ssd2 (Succinate-semialdehyde dehydrogenase [NADP(+)] 2), Schizosaccharomyces pombe

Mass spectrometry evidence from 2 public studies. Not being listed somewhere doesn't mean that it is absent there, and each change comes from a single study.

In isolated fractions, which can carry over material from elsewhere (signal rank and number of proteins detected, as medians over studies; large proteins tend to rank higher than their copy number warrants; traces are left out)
* cultured cells, culture medium | #290 of 2800 (1 study)

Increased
* phosphate-free medium for 4 h vs before starvation, in Schizosaccharomyces pombe whole-cell lysates: 4.2×
* phosphate-free medium for 8 h vs before starvation, in Schizosaccharomyces pombe whole-cell lysates: 9.8×
* phosphate-free medium for 12 h vs before starvation, in Schizosaccharomyces pombe whole-cell lysates: 10×
* phosphate-free medium for 24 h vs before starvation, in Schizosaccharomyces pombe whole-cell lysates: 9.8×